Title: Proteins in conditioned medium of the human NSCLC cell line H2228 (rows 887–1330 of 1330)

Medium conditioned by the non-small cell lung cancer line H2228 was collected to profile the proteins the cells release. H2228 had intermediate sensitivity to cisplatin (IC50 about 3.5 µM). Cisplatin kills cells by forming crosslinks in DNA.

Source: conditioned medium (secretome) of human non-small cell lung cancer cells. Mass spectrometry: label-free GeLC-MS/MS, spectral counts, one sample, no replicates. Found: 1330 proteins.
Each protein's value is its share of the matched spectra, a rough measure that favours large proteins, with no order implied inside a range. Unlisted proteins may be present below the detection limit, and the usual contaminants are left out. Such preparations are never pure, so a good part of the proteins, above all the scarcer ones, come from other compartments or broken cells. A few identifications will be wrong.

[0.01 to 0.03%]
* AAMDC, Mth938 domain-containing protein
* ACOT1, Acyl-coenzyme A thioesterase 1
* ACTL6A, Actin-like protein 6A
* ACTR1A, Alpha-centractin
* ACYP1, Acylphosphatase-1
* ACYP2, Acylphosphatase-2
* ADAM17, Disintegrin and metalloproteinase domain-containing protein 17
* ADM, Pro-adrenomedullin
* AGA, N(4)-(beta-N-acetylglucosaminyl)-L-asparaginase
* AGT, Angiotensinogen
* AIDA, Axin interactor, dorsalization-associated protein
* AK2, Adenylate kinase 2, mitochondrial
* AK6, Adenylate kinase isoenzyme 6
* ALAD, Delta-aminolevulinic acid dehydratase
* ANG, Angiogenin
* ANXA11, Annexin A11
* AP1G1, AP-1 complex subunit gamma-1
* AP1S1, AP-1 complex subunit sigma-1A
* AP2M1, AP-2 complex subunit mu
* AP2S1, AP-2 complex subunit sigma
* APEH, Acylamino-acid-releasing enzyme
* API5, Apoptosis inhibitor 5
* APOD, Apolipoprotein D
* ARF4, ADP-ribosylation factor 4
* ARF6, ADP-ribosylation factor 6
* ARL3, ADP-ribosylation factor-like protein 3
* ARMT1, Damage-control phosphatase ARMT1
* ARPC1A, Actin-related protein 2/3 complex subunit 1A
* ARPC5, Actin-related protein 2/3 complex subunit 5
* ASF1A, Histone chaperone ASF1A
* ATP6V1A, V-type proton ATPase catalytic subunit A
* ATP6V1B2, V-type proton ATPase subunit B, brain isoform
* ATP6V1C1, V-type proton ATPase subunit C 1
* ATP6V1G1, V-type proton ATPase subunit G 1
* B3GAT3, Galactosylgalactosylxylosylprotein 3-beta-glucuronosyltransferase 3
* B3GNT3, N-acetyllactosaminide beta-1,3-N-acetylglucosaminyltransferase 3
* B4GALT4, Beta-1,4-galactosyltransferase 4
* B4GAT1, Beta-1,4-glucuronyltransferase 1
* BAG2, BAG family molecular chaperone regulator 2
* BCL2L1, Bcl-2-like protein 1
* BUD31, Protein BUD31 homolog
* BZW2, eIF5-mimic protein 1
* C11orf68, UPF0696 protein C11orf68
* C1QBP, Complement component 1 Q subcomponent-binding protein, mitochondrial
* CAPZA2, F-actin-capping protein subunit alpha-2
* CASP3, Caspase-3
* CASP8, Caspase-8
* CAST, Calpastatin
* CAV1, Caveolin-1
* CBFB, Core-binding factor subunit beta
* CBX1, Chromobox protein homolog 1
* CCDC6, Coiled-coil domain-containing protein 6
* CCN3, CCN family member 3
* CD151, CD151 antigen
* CD55, Complement decay-accelerating factor
* CD81, CD81 antigen
* CDC42, Cell division control protein 42 homolog
* CDK1, Cyclin-dependent kinase 1
* CDK2, Cyclin-dependent kinase 2
* CFAP20, Cilia- and flagella-associated protein 20
* CHMP3, Charged multivesicular body protein 3
* CHMP4B, Charged multivesicular body protein 4b
* CIAO1, Probable cytosolic iron-sulfur protein assembly protein CIAO1
* CIRBP, Cold-inducible RNA-binding protein
* CLIC2, Chloride intracellular channel protein 2
* CLIC3, Chloride intracellular channel protein 3
* CLN5, Bis(monoacylglycero)phosphate synthase CLN5
* CLTB, Clathrin light chain B
* CLUH, Clustered mitochondria protein homolog
* CNPY2, Protein canopy homolog 2
* COA4, Cytochrome c oxidase assembly factor 4 homolog, mitochondrial
* COCH, Cochlin
* COL11A1, Collagen alpha-1(XI) chain
* COL4A2, Collagen alpha-2(IV) chain
* COPS2, COP9 signalosome complex subunit 2
* COPS3, COP9 signalosome complex subunit 3
* COPS5, COP9 signalosome complex subunit 5
* COPS6, COP9 signalosome complex subunit 6
* COPS8, COP9 signalosome complex subunit 8
* COPZ1, Coatomer subunit zeta-1
* COX16, Cytochrome c oxidase assembly protein COX16 homolog, mitochondrial
* COX4I1, Cytochrome c oxidase subunit 4 isoform 1, mitochondrial
* CREG1, Protein CREG1
* CRIP1, Cysteine-rich protein 1
* CRIP2, Cysteine-rich protein 2
* CRK, Adapter molecule crk
* CRYZ, Quinone oxidoreductase
* CTHRC1, Collagen triple helix repeat-containing protein 1
* CTNNB1, Catenin beta-1
* CTPS1, CTP synthase 1
* CUL1, Cullin-1
* CUL4B, Cullin-4B
* CZIB, CXXC motif containing zinc binding protein
* DBNL, Drebrin-like protein
* DCTD, Deoxycytidylate deaminase
* DCTN2, Dynactin subunit 2
* DCTPP1, dCTP pyrophosphatase 1
* DDR1, Epithelial discoidin domain-containing receptor 1
* DDX19A, ATP-dependent RNA helicase DDX19A
* DDX39A, ATP-dependent RNA helicase DDX39A
* DDX6, Probable ATP-dependent RNA helicase DDX6
* DERA, Deoxyribose-phosphate aldolase
* DHFR, Dihydrofolate reductase
* DHX15, ATP-dependent RNA helicase DHX15
* DKK3, Dickkopf-related protein 3
* DNAJA1, DnaJ homolog subfamily A member 1
* DNAJA2, DnaJ homolog subfamily A member 2
* DNAJB1, DnaJ homolog subfamily B member 1
* DNAJC8, DnaJ homolog subfamily C member 8
* DNPEP, Aspartyl aminopeptidase
* DRG1, Developmentally-regulated GTP-binding protein 1
* DSP, Desmoplakin
* DUSP23, Dual specificity protein phosphatase 23
* DUSP3, Dual specificity protein phosphatase 3
* ECHDC1, Ethylmalonyl-CoA decarboxylase
* ECM1, Extracellular matrix protein 1
* ECPAS, Proteasome adapter and scaffold protein ECM29
* EFNA5, Ephrin-A5
* EIF1, Eukaryotic translation initiation factor 1
* EIF2S2, Eukaryotic translation initiation factor 2 subunit 2
* EIF3C, Eukaryotic translation initiation factor 3 subunit C
* EIF3F, Eukaryotic translation initiation factor 3 subunit F
* EIF3K, Eukaryotic translation initiation factor 3 subunit K
* EIF4E, Eukaryotic translation initiation factor 4E
* EIF5B, Eukaryotic translation initiation factor 5B
* ELOB, Elongin-B
* ENOPH1, Enolase-phosphatase E1
* ENSA, Alpha-endosulfine
* EPCAM, Epithelial cell adhesion molecule
* ESYT1, Extended synaptotagmin-1
* EXT1, Exostosin-1
* FAM50A, Protein FAM50A
* FARSB, Phenylalanine--tRNA ligase beta subunit
* FBLN1, Fibulin-1
* FBLN5, Fibulin-5
* FBP1, Fructose-1,6-bisphosphatase 1
* FJX1, Four-jointed box protein 1
* FKBP10, Peptidyl-prolyl cis-trans isomerase FKBP10
* FKBP2, Peptidyl-prolyl cis-trans isomerase FKBP2
* FLII, Protein flightless-1 homolog
* FSTL3, Follistatin-related protein 3
* FUS, RNA-binding protein FUS
* G3BP2, Ras GTPase-activating protein-binding protein 2
* GALC, Galactocerebrosidase
* GALNT5, Polypeptide N-acetylgalactosaminyltransferase 5
* GBE1, 1,4-alpha-glucan-branching enzyme
* GCN1, Stalled ribosome sensor GCN1
* GDA, Guanine deaminase
* GET3, ATPase GET3
* GFPT1, Glutamine--fructose-6-phosphate aminotransferase [isomerizing] 1
* GFUS, GDP-L-fucose synthase
* GGPS1, Geranylgeranyl pyrophosphate synthase
* GLRX, Glutaredoxin-1
* GMPS, GMP synthase [glutamine-hydrolyzing]
* GNG12, Guanine nucleotide-binding protein G(I)/G(S)/G(O) subunit gamma-12
* GNPTG, N-acetylglucosamine-1-phosphotransferase subunit gamma
* GPRC5A, Retinoic acid-induced protein 3
* GPX4, Phospholipid hydroperoxide glutathione peroxidase GPX4
* GRHPR, Glyoxylate reductase/hydroxypyruvate reductase
* GUK1, Guanylate kinase
* GYG1, Glycogenin-1
* H4C1, Histone H4
* HAT1, Histone acetyltransferase type B catalytic subunit
* HDAC1, Histone deacetylase 1
* HDDC2, 5'-deoxynucleotidase HDDC2
* HEBP2, Heme-binding protein 2
* HMGA1, High mobility group protein HMG-I/HMG-Y
* HNRNPA0, Heterogeneous nuclear ribonucleoprotein A0
* HNRNPR, Heterogeneous nuclear ribonucleoprotein R
* HNRNPU, Heterogeneous nuclear ribonucleoprotein U
* HPCAL1, Hippocalcin-like protein 1
* HS3ST1, Heparan sulfate glucosamine 3-O-sulfotransferase 1
* HSP90AB2P, Putative heat shock protein HSP 90-beta 2
* HSPA9, Stress-70 protein, mitochondrial
* HSPBP1, Hsp70-binding protein 1
* IFI16, Gamma-interferon-inducible protein 16
* IFI30, Gamma-interferon-inducible lysosomal thiol reductase
* IFT25, Intraflagellar transport protein 25 homolog
* IGFBP1, Insulin-like growth factor-binding protein 1
* IL1R2, Interleukin-1 receptor type 2
* IL6ST, Interleukin-6 receptor subunit beta
* IMPA1, Inositol monophosphatase 1
* IMPDH2, Inosine-5'-monophosphate dehydrogenase 2
* ISOC1, Isochorismatase domain-containing protein 1
* ITM2B, Integral membrane protein 2B
* IVL, Involucrin
* KIAA0319L, Dyslexia-associated protein KIAA0319-like protein
* KIF5B, Kinesin-1 heavy chain
* KPNA2, Importin subunit alpha-1
* L3HYPDH, Trans-3-hydroxy-L-proline dehydratase
* LAMTOR2, Ragulator complex protein LAMTOR2
* LARS1, Leucine--tRNA ligase, cytoplasmic
* LNPEP, Leucyl-cystinyl aminopeptidase
* LOX, Protein-lysine 6-oxidase
* LOXL4, Lysyl oxidase homolog 4
* LRG1, Leucine-rich alpha-2-glycoprotein
* LSM1, U6 snRNA-associated Sm-like protein LSm1
* LSM2, U6 snRNA-associated Sm-like protein LSm2
* LSM4, U6 snRNA-associated Sm-like protein LSm4
* LSM6, U6 snRNA-associated Sm-like protein LSm6
* LYNX1
* LYPLA1, Acyl-protein thioesterase 1
* LYPLA2, Acyl-protein thioesterase 2
* LYPLAL1, Lysophospholipase-like protein 1
* MAD2L1, Mitotic spindle assembly checkpoint protein MAD2A
* MAN1B1, Endoplasmic reticulum mannosyl-oligosaccharide 1,2-alpha-mannosidase
* MAN2B1, Lysosomal alpha-mannosidase
* MANBA, Beta-mannosidase
* MAP2K1, Dual specificity mitogen-activated protein kinase kinase 1
* MARCKS, Myristoylated alanine-rich C-kinase substrate
* MBNL1, Muscleblind-like protein 1
* MCTS1, Malignant T-cell-amplified sequence 1
* MEMO1, Protein MEMO1
* MESD, LRP chaperone MESD
* METAP2, Methionine aminopeptidase 2
* MGAT2, Alpha-1,6-mannosyl-glycoprotein 2-beta-N-acetylglucosaminyltransferase
* MOB4, MOB-like protein phocein
* MRTO4, mRNA turnover protein 4 homolog
* MT1X, Metallothionein-1X
* MTPN, Myotrophin
* MTREX, Exosome RNA helicase MTR4
* MUC5AC, Mucin-5AC
* MYL1, Myosin light chain 1/3, skeletal muscle isoform
* NAA20, N-alpha-acetyltransferase 20
* NAA50, N-alpha-acetyltransferase 50
* NAGK, N-acetyl-D-glucosamine kinase
* NAPA, Alpha-soluble NSF attachment protein
* NAPRT, Nicotinate phosphoribosyltransferase
* NCKAP1, Nck-associated protein 1
* NCSTN, Nicastrin
* NECTIN2, Nectin-2
* NENF, Neudesin
* NIF3L1, NIF3-like protein 1
* NIT2, Omega-amidase NIT2
* NLN, Neurolysin, mitochondrial
* NOL3, Nucleolar protein 3
* NOMO2, BOS complex subunit NOMO2
* NSFL1C, NSFL1 cofactor p47
* NT5C2, Cytosolic purine 5'-nucleotidase
* NUCB2, Nucleobindin-2
* NUCKS1, Nuclear ubiquitous casein and cyclin-dependent kinase substrate 1
* NUDT2, Bis(5'-nucleosyl)-tetraphosphatase [asymmetrical]
* NUDT9, ADP-ribose pyrophosphatase, mitochondrial
* NUTF2, Nuclear transport factor 2
* OAF, Out at first protein homolog
* OSTF1, Osteoclast-stimulating factor 1
* P3H1, Prolyl 3-hydroxylase 1
* P4HA1, Prolyl 4-hydroxylase subunit alpha-1
* PBK, Lymphokine-activated killer T-cell-originated protein kinase
* PCBD1, Pterin-4-alpha-carbinolamine dehydratase
* PCNP, PEST proteolytic signal-containing nuclear protein
* PCSK1N, ProSAAS
* PCYT1A, Choline-phosphate cytidylyltransferase A
* PDCD6, Programmed cell death protein 6
* PDE6D, Retinal rod rhodopsin-sensitive cGMP 3',5'-cyclic phosphodiesterase subunit delta
* PDLIM2, PDZ and LIM domain protein 2
* PDLIM5, PDZ and LIM domain protein 5
* PDZD11, PDZ domain-containing protein 11
* PEA15, Astrocytic phosphoprotein PEA-15
* PFAS, Phosphoribosylformylglycinamidine synthase
* PFDN1, Prefoldin subunit 1
* PFDN5, Prefoldin subunit 5
* PFN2, Profilin-2
* PGM2, Phosphopentomutase
* PHF5A, PHD finger-like domain-containing protein 5A
* PHPT1, 14 kDa phosphohistidine phosphatase
* PICALM, Phosphatidylinositol-binding clathrin assembly protein
* PIN4, Peptidyl-prolyl cis-trans isomerase NIMA-interacting 4
* PIR, Pirin
* PITHD1, PITH domain-containing protein 1
* PLBD1, Phospholipase B-like 1
* PLOD2, Procollagen-lysine,2-oxoglutarate 5-dioxygenase 2
* PLPBP, Pyridoxal phosphate homeostasis protein
* PNPO, Pyridoxine-5'-phosphate oxidase
* POGLUT2, Protein O-glucosyltransferase 2
* POLE3, DNA polymerase epsilon subunit 3
* POLR2E, DNA-directed RNA polymerases I, II, and III subunit RPABC1
* POLR2H, DNA-directed RNA polymerases I, II, and III subunit RPABC3
* PPCS, Phosphopantothenate--cysteine ligase
* PPIC, Peptidyl-prolyl cis-trans isomerase C
* PPP1CB, Serine/threonine-protein phosphatase PP1-beta catalytic subunit
* PPP1R2, Protein phosphatase inhibitor 2
* PPP1R7, Protein phosphatase 1 regulatory subunit 7
* PPP2R2A, Serine/threonine-protein phosphatase 2A 55 kDa regulatory subunit B alpha isoform
* PPP4C, Serine/threonine-protein phosphatase 4 catalytic subunit
* PPP5C, Serine/threonine-protein phosphatase 5
* PREP, Prolyl endopeptidase
* PRKACA, cAMP-dependent protein kinase catalytic subunit alpha
* PRMT5, Protein arginine N-methyltransferase 5
* PSG4, Pregnancy-specific beta-1-glycoprotein 4
* PSG9, Pregnancy-specific beta-1-glycoprotein 9
* PSMB10, Proteasome subunit beta type-10
* PSMC1, 26S proteasome regulatory subunit 4
* PSMC2, 26S proteasome regulatory subunit 7
* PSMD10, 26S proteasome non-ATPase regulatory subunit 10
* PSMD14, 26S proteasome non-ATPase regulatory subunit 14
* PSMD4, 26S proteasome non-ATPase regulatory subunit 4
* PSMD8, 26S proteasome non-ATPase regulatory subunit 8
* PSMF1, Proteasome inhibitor PI31 subunit
* PSMG1, Proteasome assembly chaperone 1
* PTGDS, Prostaglandin-H2 D-isomerase
* PTK7, Inactive tyrosine-protein kinase 7
* PTMS, Parathymosin
* PTPRG, Receptor-type tyrosine-protein phosphatase gamma
* PYCARD, Apoptosis-associated speck-like protein containing a CARD
* PYM1, Partner of Y14 and mago
* QSOX2, Sulfhydryl oxidase 2
* RAB21, Ras-related protein Rab-21
* RAB6A, Ras-related protein Rab-6A
* RANBP3, Ran-binding protein 3
* RAP1B, Ras-related protein Rap-1b
* RBBP9, Serine hydrolase RBBP9
* RBX1, E3 ubiquitin-protein ligase RBX1
* RECQL, ATP-dependent DNA helicase Q1
* REEP5, Receptor expression-enhancing protein 5
* REXO2, Oligoribonuclease, mitochondrial
* RGS10, Regulator of G-protein signaling 10
* RHOG, Rho-related GTP-binding protein RhoG
* RMDN1, Regulator of microtubule dynamics protein 1
* RNASE4, Ribonuclease 4
* RNF213, E3 ubiquitin-protein ligase RNF213
* RPA2, Replication protein A 32 kDa subunit
* RPE, Ribulose-phosphate 3-epimerase
* RPIA, Ribose-5-phosphate isomerase
* RPL11, Large ribosomal subunit protein uL5
* RPL19, Large ribosomal subunit protein eL19
* RPL22, Large ribosomal subunit protein eL22
* RPL23, Large ribosomal subunit protein uL14
* RPL24, Large ribosomal subunit protein eL24
* RPL26, Large ribosomal subunit protein uL24
* RPS11, Small ribosomal subunit protein uS17
* RPS13, Small ribosomal subunit protein uS15
* RPS14, Small ribosomal subunit protein uS11
* RPS20, Small ribosomal subunit protein uS10
* RPS23, Small ribosomal subunit protein uS12
* RPS25, Small ribosomal subunit protein eS25
* RPS3A, Small ribosomal subunit protein eS1
* RPS4X, Small ribosomal subunit protein eS4, X isoform
* RPS7, Small ribosomal subunit protein eS7
* RPS8, Small ribosomal subunit protein eS8
* RRAS2, Ras-related protein R-Ras2
* RTN4, Reticulon-4
* S100A14, Protein S100-A14
* SAA1, Serum amyloid A-1 protein
* SAE1, SUMO-activating enzyme subunit 1
* SAFB, Scaffold attachment factor B1
* SCP2, Sterol carrier protein 2
* SDC2, Syndecan-2
* SEC22B, Vesicle-trafficking protein SEC22b
* SEC24C, Protein transport protein Sec24C
* SEC31A, Protein transport protein Sec31A
* SELENBP1, Methanethiol oxidase
* SEPHS1, Selenide, water dikinase 1
* SEPTIN10, Septin-10
* SEPTIN9, Septin-9
* SERPINA5, Plasma serine protease inhibitor
* SERPINB5, Serpin B5
* SF1, Splicing factor 1
* SF3A3, Splicing factor 3A subunit 3
* SF3B1, Splicing factor 3B subunit 1
* SF3B6, Splicing factor 3B subunit 6
* SGTA, Small glutamine-rich tetratricopeptide repeat-containing protein alpha
* SH3BGRL, Adapter SH3BGRL
* SH3BGRL3, SH3 domain-binding glutamic acid-rich-like protein 3
* SLK, STE20-like serine/threonine-protein kinase
* SMC4, Structural maintenance of chromosomes protein 4
* SNRPC, U1 small nuclear ribonucleoprotein C
* SNRPD1, Small nuclear ribonucleoprotein Sm D1
* SNRPD3, Small nuclear ribonucleoprotein Sm D3
* SNRPE, Small nuclear ribonucleoprotein E
* SNRPF, Small nuclear ribonucleoprotein F
* SNRPG, Small nuclear ribonucleoprotein G
* SNX12, Sorting nexin-12
* SOD2, Superoxide dismutase [Mn], mitochondrial
* SOD3, Extracellular superoxide dismutase [Cu-Zn]
* SPAG9, C-Jun-amino-terminal kinase-interacting protein 4
* SPON2, Spondin-2
* SQSTM1, Sequestosome-1
* SRM, Spermidine synthase
* SRP9, Signal recognition particle 9 kDa protein
* SRSF2, Serine/arginine-rich splicing factor 2
* SRSF3, Serine/arginine-rich splicing factor 3
* SRSF7, Serine/arginine-rich splicing factor 7
* SRSF9, Serine/arginine-rich splicing factor 9
* SSBP1, Single-stranded DNA-binding protein, mitochondrial
* SSU72, RNA polymerase II subunit A C-terminal domain phosphatase SSU72
* STK24, Serine/threonine-protein kinase 24
* SUMF2, Inactive C-alpha-formylglycine-generating enzyme 2
* SUMO1, Small ubiquitin-related modifier 1
* SUMO2, Small ubiquitin-related modifier 2
* SUPT16H, FACT complex subunit SPT16
* TAX1BP3, Tax1-binding protein 3
* TFG, Protein TFG
* TFPI, Tissue factor pathway inhibitor
* TGFB1, Transforming growth factor beta-1 proprotein
* THOC3, THO complex subunit 3
* THUMPD1, THUMP domain-containing protein 1
* TIMM9, Mitochondrial import inner membrane translocase subunit Tim9
* TIMP3, Metalloproteinase inhibitor 3
* TINAGL1, Tubulointerstitial nephritis antigen-like
* TJP1, Tight junction protein 1
* TMA7, Translation machinery-associated protein 7
* TMSB10, Thymosin beta-10
* TMSB4X, Thymosin beta-4
* TNC, Tenascin
* TNFRSF12A, Tumor necrosis factor receptor superfamily member 12A
* TNFRSF6B, Tumor necrosis factor receptor superfamily member 6B
* TOLLIP, Toll-interacting protein
* TPD52, Tumor protein D52
* TRAPPC3, Trafficking protein particle complex subunit 3
* TRIP10, Cdc42-interacting protein 4
* TRMT112, Multifunctional methyltransferase subunit TRM112-like protein
* TSKU, Tsukushi
* TUBA1A, Tubulin alpha-1A chain
* TUBA4A, Tubulin alpha-4A chain
* TUBB8, Tubulin beta-8 chain
* TXNDC12, Thioredoxin domain-containing protein 12
* TXNDC17, Thioredoxin domain-containing protein 17
* UBA2, SUMO-activating enzyme subunit 2
* UBE2D3, Ubiquitin-conjugating enzyme E2 D3
* UBE2E1, Ubiquitin-conjugating enzyme E2 E1
* UBE2H, Ubiquitin-conjugating enzyme E2 H
* UBL4A, Ubiquitin-like protein 4A
* UBLCP1, Ubiquitin-like domain-containing CTD phosphatase 1
* UBR7, Putative E3 ubiquitin-protein ligase UBR7
* UFD1, Ubiquitin recognition factor in ER-associated degradation protein 1
* ULBP2, UL16-binding protein 2
* UPF1, Regulator of nonsense transcripts 1
* USP9X, Ubiquitin carboxyl-terminal hydrolase 9X
* UXS1, UDP-glucuronic acid decarboxylase 1
* VARS1, Valine--tRNA ligase
* VAT1, Synaptic vesicle membrane protein VAT-1 homolog
* VBP1, Prefoldin subunit 3
* VPS28, Vacuolar protein sorting-associated protein 28 homolog
* WBP2, WW domain-binding protein 2
* WDR12, Ribosome biogenesis protein WDR12
* WDR5, WD repeat-containing protein 5
* WDR77, Methylosome protein WDR77
* WDR87, WD repeat-containing protein 87
* YARS1, Tyrosine--tRNA ligase, cytoplasmic
* YBX1, Y-box-binding protein 1
* ZNF207, BUB3-interacting and GLEBS motif-containing protein ZNF207
* ZNRD2, Protein ZNRD2
* ZYX, Zyxin